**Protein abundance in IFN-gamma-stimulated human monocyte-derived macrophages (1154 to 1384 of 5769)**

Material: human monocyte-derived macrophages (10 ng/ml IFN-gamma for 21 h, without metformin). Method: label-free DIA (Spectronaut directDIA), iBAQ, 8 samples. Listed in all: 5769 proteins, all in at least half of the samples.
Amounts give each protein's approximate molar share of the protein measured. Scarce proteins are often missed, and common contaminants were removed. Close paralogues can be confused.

Rank,Gene,Description,Abundance (ppm)
1154,SNRPA1,U2 small nuclear ribonucleoprotein A',70
1155,PPP1R7,Protein phosphatase 1 regulatory subunit 7,70
1156,DHX15,ATP-dependent RNA helicase DHX15,70
1157,NIPSNAP3A,Protein NipSnap homolog 3A,70
1158,RFTN1,Raftlin,70
1159,UBE2K,Ubiquitin-conjugating enzyme E2 K,70
1160,ALCAM,CD166 antigen,70
1161,SHMT2,"Serine hydroxymethyltransferase, mitochondrial",70
1162,CMC1,COX assembly mitochondrial protein homolog,70
1163,NDUFB4,NADH dehydrogenase [ubiquinone] 1 beta subcomplex subunit 4,69
1164,FKBP3,Peptidyl-prolyl cis-trans isomerase FKBP3,69
1165,NDUFS3,"NADH dehydrogenase [ubiquinone] iron-sulfur protein 3, mitochondrial",69
1166,RAB4B,Ras-related protein Rab-4B,69
1167,APEX1,DNA repair nuclease/redox regulator APEX1,69
1168,KIF5B,Kinesin-1 heavy chain,69
1169,EIF1AX,"Eukaryotic translation initiation factor 1A, X-chromosomal",69
1170,NDUFA8,NADH dehydrogenase [ubiquinone] 1 alpha subcomplex subunit 8,69
1171,HEBP2,Heme-binding protein 2,69
1172,PFKP,"ATP-dependent 6-phosphofructokinase, platelet type",69
1173,UFD1,Ubiquitin recognition factor in ER-associated degradation protein 1,69
1174,RAB9A,Ras-related protein Rab-9A,69
1175,ARL1,ADP-ribosylation factor-like protein 1,68
1176,SMAP2,Stromal membrane-associated protein 2,68
1177,OAS3,2'-5'-oligoadenylate synthase 3,68
1178,PAK1,Serine/threonine-protein kinase PAK 1,68
1179,DPP3,Dipeptidyl peptidase 3,68
1180,PSTPIP2,Proline-serine-threonine phosphatase-interacting protein 2,68
1181,EWSR1,RNA-binding protein EWS,68
1182,NUDT21,Cleavage and polyadenylation specificity factor subunit 5,68
1183,EHD1,EH domain-containing protein 1,68
1184,IQGAP2,Ras GTPase-activating-like protein IQGAP2,67
1185,PDCD5,Programmed cell death protein 5,67
1186,MGLL,Monoglyceride lipase,67
1187,CUTA,Protein CutA,67
1188,TRIM28,Transcription intermediary factor 1-beta,67
1189,PDCD6,Programmed cell death protein 6,67
1190,FAH,Fumarylacetoacetase,67
1191,MESD,LRP chaperone MESD,67
1192,ENO3,Beta-enolase,66
1193,PTPRE,Receptor-type tyrosine-protein phosphatase epsilon,66
1194,PRDX2,Peroxiredoxin-2,66
1195,EEA1,Early endosome antigen 1,66
1196,PFDN1,Prefoldin subunit 1,66
1197,TIGAR,"Fructose-2,6-bisphosphatase TIGAR",65
1198,ENSA,Alpha-endosulfine,65
1199,SF3B3,Splicing factor 3B subunit 3,65
1200,CYB5A,Cytochrome b5,65
1201,DTX3L,E3 ubiquitin-protein ligase DTX3L,65
1202,OSTC,Oligosaccharyltransferase complex subunit OSTC,65
1203,TBCB,Tubulin-folding cofactor B,65
1204,ACAT2,"Acetyl-CoA acetyltransferase, cytosolic",65
1205,JPT2,Jupiter microtubule associated homolog 2,65
1206,HARS1,"Histidine--tRNA ligase, cytoplasmic",65
1207,SUCLG2,"Succinate--CoA ligase [GDP-forming] subunit beta, mitochondrial",65
1208,ATG7,Ubiquitin-like modifier-activating enzyme ATG7,65
1209,G3BP2,Ras GTPase-activating protein-binding protein 2,65
1210,DEK,Protein DEK,65
1211,SPCS1,Signal peptidase complex subunit 1,65
1212,CISD2,CDGSH iron-sulfur domain-containing protein 2,64
1213,SEC31A,Protein transport protein Sec31A,64
1214,GLOD4,Glyoxalase domain-containing protein 4,64
1215,NUDC,Nuclear migration protein nudC,64
1216,PITPNA,Phosphatidylinositol transfer protein alpha isoform,64
1217,CLINT1,Clathrin interactor 1,64
1218,RHOC,Rho-related GTP-binding protein RhoC,64
1219,DPP7,Dipeptidyl peptidase 2,64
1220,EIF3C,Eukaryotic translation initiation factor 3 subunit C,64
1221,SF1,Splicing factor 1,64
1222,PSMD9,26S proteasome non-ATPase regulatory subunit 9,64
1223,SFXN1,Sideroflexin-1,64
1224,DNAJA1,DnaJ homolog subfamily A member 1,64
1225,LSM6,U6 snRNA-associated Sm-like protein LSm6,63
1226,USP5,Ubiquitin carboxyl-terminal hydrolase 5,63
1227,WIPF1,WAS/WASL-interacting protein family member 1,63
1228,GIMAP4,GTPase IMAP family member 4,63
1229,ADRM1,Proteasomal ubiquitin receptor ADRM1,63
1230,PGRMC2,Membrane-associated progesterone receptor component 2,63
1231,TRAPPC3,Trafficking protein particle complex subunit 3,63
1232,ELOB,Elongin-B,63
1233,KRAS,GTPase KRas,63
1234,STRAP,Serine-threonine kinase receptor-associated protein,62
1235,HIGD1A,"HIG1 domain family member 1A, mitochondrial",62
1236,ARRB2,Beta-arrestin-2,62
1237,ADPRS,ADP-ribosylhydrolase ARH3,62
1238,F11R,Junctional adhesion molecule A,62
1239,AGPS,"Alkyldihydroxyacetonephosphate synthase, peroxisomal",62
1240,COA6,Cytochrome c oxidase assembly factor 6 homolog,62
1241,GIMAP5,GTPase IMAP family member 5,62
1242,ALDH3A2,Aldehyde dehydrogenase family 3 member A2,62
1243,COMMD3,COMM domain-containing protein 3,62
1244,RBM47,RNA-binding protein 47,61
1245,PSMD8,26S proteasome non-ATPase regulatory subunit 8,61
1246,ANKRD22,Ankyrin repeat domain-containing protein 22,61
1247,AHSA1,Activator of 90 kDa heat shock protein ATPase homolog 1,61
1248,CAND1,Cullin-associated NEDD8-dissociated protein 1,61
1249,PFDN4,Prefoldin subunit 4,61
1250,C1QC,Complement C1q subcomponent subunit C,61
1251,GBA1,Lysosomal acid glucosylceramidase,61
1252,LYPLA2,Acyl-protein thioesterase 2,61
1253,RRAS,Ras-related protein R-Ras,61
1254,MAPK3,Mitogen-activated protein kinase 3,61
1255,PPP1R14B,Protein phosphatase 1 regulatory subunit 14B,61
1256,APOL3,Apolipoprotein L3,60
1257,ZW10,Centromere/kinetochore protein zw10 homolog,60
1258,EIF3K,Eukaryotic translation initiation factor 3 subunit K,60
1259,LMNB2,Lamin-B2,60
1260,EIF3J,Eukaryotic translation initiation factor 3 subunit J,60
1261,DDB1,DNA damage-binding protein 1,60
1262,SGTA,Small glutamine-rich tetratricopeptide repeat-containing protein alpha,60
1263,ARFIP1,Arfaptin-1,60
1264,ABHD14B,Putative protein-lysine deacylase ABHD14B,60
1265,P4HA1,Prolyl 4-hydroxylase subunit alpha-1,60
1266,RCC2,Protein RCC2,60
1267,DHRS4,Dehydrogenase/reductase SDR family member 4,60
1268,MRPL12,Large ribosomal subunit protein bL12m,60
1269,PRKAR2A,cAMP-dependent protein kinase type II-alpha regulatory subunit,59
1270,AP1S2,AP-1 complex subunit sigma-2,59
1271,MAP2K2,Dual specificity mitogen-activated protein kinase kinase 2,59
1272,NDUFS5,NADH dehydrogenase [ubiquinone] iron-sulfur protein 5,59
1273,EPRS1,Bifunctional glutamate/proline--tRNA ligase,59
1274,SUPV3L1,"ATP-dependent RNA helicase SUPV3L1, mitochondrial",59
1275,CYBC1,Cytochrome b-245 chaperone 1,59
1276,NAA15,"N-alpha-acetyltransferase 15, NatA auxiliary subunit",59
1277,SARS1,"Serine--tRNA ligase, cytoplasmic",58
1278,PI4K2A,Phosphatidylinositol 4-kinase type 2-alpha,58
1279,CPT2,"Carnitine O-palmitoyltransferase 2, mitochondrial",58
1280,GGCT,Gamma-glutamylcyclotransferase,58
1281,TES,Testin,58
1282,SUCLA2,"Succinate--CoA ligase [ADP-forming] subunit beta, mitochondrial",58
1283,CDC42SE2,CDC42 small effector protein 2,58
1284,GK,Glycerol kinase,58
1285,PSMD7,26S proteasome non-ATPase regulatory subunit 7,58
1286,DYNC1I2,Cytoplasmic dynein 1 intermediate chain 2,58
1287,SYK,Tyrosine-protein kinase SYK,58
1288,RPA3,Replication protein A 14 kDa subunit,58
1289,AMPD3,AMP deaminase 3,58
1290,RAB13,Ras-related protein Rab-13,58
1291,SNX27,Sorting nexin-27,57
1292,GART,Trifunctional purine biosynthetic protein adenosine-3,57
1293,CASP3,Caspase-3,57
1294,NDUFA2,NADH dehydrogenase [ubiquinone] 1 alpha subcomplex subunit 2,57
1295,EIF3D,Eukaryotic translation initiation factor 3 subunit D,57
1296,EIF4G1,Eukaryotic translation initiation factor 4 gamma 1,57
1297,IST1,IST1 homolog,57
1298,AHCYL2,Adenosylhomocysteinase 3,57
1299,PYGB,"Glycogen phosphorylase, brain form",57
1300,DCTN3,Dynactin subunit 3,56
1301,PRKCD,Protein kinase C delta type,56
1302,STX4,Syntaxin-4,56
1303,NUB1,NEDD8 ultimate buster 1,56
1304,UFC1,Ubiquitin-fold modifier-conjugating enzyme 1,56
1305,PIN1,Peptidyl-prolyl cis-trans isomerase NIMA-interacting 1,56
1306,ATP6V0A1,V-type proton ATPase 116 kDa subunit a 1,56
1307,ATP6V1D,V-type proton ATPase subunit D,56
1308,FLII,Protein flightless-1 homolog,56
1309,FKBP15,FK506-binding protein 15,56
1310,MBOAT7,Membrane-bound acylglycerophosphatidylinositol O-acyltransferase MBOAT7,56
1311,FLNB,Filamin-B,56
1312,ETF1,Eukaryotic peptide chain release factor subunit 1,56
1313,EIF3G,Eukaryotic translation initiation factor 3 subunit G,55
1314,FUBP3,Far upstream element-binding protein 3,55
1315,EIF4E,Eukaryotic translation initiation factor 4E,55
1316,AIP,AH receptor-interacting protein,55
1317,PAPSS1,Bifunctional 3'-phosphoadenosine 5'-phosphosulfate synthase 1,55
1318,ATP6AP1,V-type proton ATPase subunit S1,55
1319,GRHPR,Glyoxylate reductase/hydroxypyruvate reductase,55
1320,PITPNB,Phosphatidylinositol transfer protein beta isoform,55
1321,SLC30A1,Proton-coupled zinc antiporter SLC30A1,55
1322,LILRB2,Leukocyte immunoglobulin-like receptor subfamily B member 2,55
1323,TP53I3,Quinone oxidoreductase PIG3,55
1324,PUF60,Poly(U)-binding-splicing factor PUF60,55
1325,COX7C,"Cytochrome c oxidase subunit 7C, mitochondrial",55
1326,HTATIP2,Protein HTATIP2,55
1327,NFKB1,Nuclear factor NF-kappa-B p105 subunit,54
1328,CD300A,CMRF35-like molecule 8,54
1329,PHF5A,PHD finger-like domain-containing protein 5A,54
1330,HNRNPUL1,Heterogeneous nuclear ribonucleoprotein U-like protein 1,54
1331,UBE2G2,Ubiquitin-conjugating enzyme E2 G2,54
1332,DCTN1,Dynactin subunit 1,54
1333,LONP1,"Lon protease homolog, mitochondrial",54
1334,EIF5,Eukaryotic translation initiation factor 5,54
1335,HS1BP3,HCLS1-binding protein 3,54
1336,RPS27,Small ribosomal subunit protein eS27,54
1337,RRAGC,Ras-related GTP-binding protein C,53
1338,HLA-F,"HLA class I histocompatibility antigen, alpha chain F",53
1339,RRAGA,Ras-related GTP-binding protein A,53
1340,STK24,Serine/threonine-protein kinase 24,53
1341,DYNC1LI1,Cytoplasmic dynein 1 light intermediate chain 1,53
1342,NME1,Nucleoside diphosphate kinase A,53
1343,MTAP,S-methyl-5'-thioadenosine phosphorylase,53
1344,FDX1,"Adrenodoxin, mitochondrial",53
1345,TGM2,Protein-glutamine gamma-glutamyltransferase 2,53
1346,STAT3,Signal transducer and activator of transcription 3,53
1347,UBE2Z,Ubiquitin-conjugating enzyme E2 Z,52
1348,PPP2R2A,Serine/threonine-protein phosphatase 2A 55 kDa regulatory subunit B alpha isoform,52
1349,EIF2S2,Eukaryotic translation initiation factor 2 subunit 2,52
1350,PSMB7,Proteasome subunit beta type-7,52
1351,DPYSL3,Dihydropyrimidinase-related protein 3,52
1352,CAB39,Calcium-binding protein 39,52
1353,OASL,2'-5'-oligoadenylate synthase-like protein,52
1354,AHNAK2,Protein AHNAK2,52
1355,ADA2,Adenosine deaminase 2,52
1356,HP1BP3,Heterochromatin protein 1-binding protein 3,52
1357,XPNPEP1,Xaa-Pro aminopeptidase 1,52
1358,ABCF1,ATP-binding cassette sub-family F member 1,51
1359,SH3KBP1,SH3 domain-containing kinase-binding protein 1,51
1360,TECR,Very-long-chain enoyl-CoA reductase,51
1361,RAD23A,UV excision repair protein RAD23 homolog A,51
1362,EIF4B,Eukaryotic translation initiation factor 4B,51
1363,HDLBP,Vigilin,51
1364,NDUFV2,"NADH dehydrogenase [ubiquinone] flavoprotein 2, mitochondrial",51
1365,NDUFV1,"NADH dehydrogenase [ubiquinone] flavoprotein 1, mitochondrial",51
1366,RECQL,ATP-dependent DNA helicase Q1,51
1367,DNASE2,Deoxyribonuclease-2-alpha,51
1368,DIABLO,Diablo IAP-binding mitochondrial protein,51
1369,AKR1C1,Aldo-keto reductase family 1 member C1,51
1370,SUMO1,Small ubiquitin-related modifier 1,51
1371,HK2,Hexokinase-2,51
1372,TOMM22,Mitochondrial import receptor subunit TOM22 homolog,51
1373,CPNE1,Copine-1,50
1374,PDLIM5,PDZ and LIM domain protein 5,50
1375,CPQ,Carboxypeptidase Q,50
1376,NPL,N-acetylneuraminate lyase,50
1377,RBM39,RNA-binding protein 39,50
1378,CZIB,CXXC motif containing zinc binding protein,50
1379,YKT6,Synaptobrevin homolog YKT6,50
1380,STXBP3,Syntaxin-binding protein 3,50
1381,FLOT1,Flotillin-1,50
1382,RIGI,Antiviral innate immune response receptor RIG-I,50
1383,DDX19A,ATP-dependent RNA helicase DDX19A,50
1384,ACTA1,"Actin, alpha skeletal muscle",50